## Pseudomonas aeruginosa rlmF – Ribosomal RNA large subunit methyltransferase F

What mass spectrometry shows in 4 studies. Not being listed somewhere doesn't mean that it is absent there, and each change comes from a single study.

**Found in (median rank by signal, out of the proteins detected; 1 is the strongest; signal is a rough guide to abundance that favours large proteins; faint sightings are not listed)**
* cultured cells (Pseudomonas aeruginosa with Pseudomonas phage WCHPA-P1) | rank 2200 of 3400 (1 study)

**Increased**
* nutrient-replete growth vs 48 h nitrogen starvation, in Pseudomonas aeruginosa UCBPP-PA14 cells in MOPS minimal medium: 4.4x (n=4)
* 3 h vs 1 h of growth, in Pseudomonas aeruginosa PA14 liquid cultures: 2.3x (n=4)

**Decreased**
* hydrogen peroxide (2 h) vs untreated 2 h control, in Pseudomonas aeruginosa clinical isolate LESB58 grown in cation-adjusted Mueller-Hinton broth: 8.7x (n=4)